# A0A287RY05 (Epimerase domain-containing protein), Hordeum vulgare

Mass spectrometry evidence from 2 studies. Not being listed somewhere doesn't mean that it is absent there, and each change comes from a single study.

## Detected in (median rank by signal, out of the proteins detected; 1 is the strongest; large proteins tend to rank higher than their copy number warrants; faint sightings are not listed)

• shoot | #270 of 1800 (1 study)
• root | #300 of 1900 (1 study)
• root tip | #530 of 3900 (1 study)

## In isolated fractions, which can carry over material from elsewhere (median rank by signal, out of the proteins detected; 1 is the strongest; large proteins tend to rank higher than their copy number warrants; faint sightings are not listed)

• root tip, chromosomes | #680 of 3400 (1 study)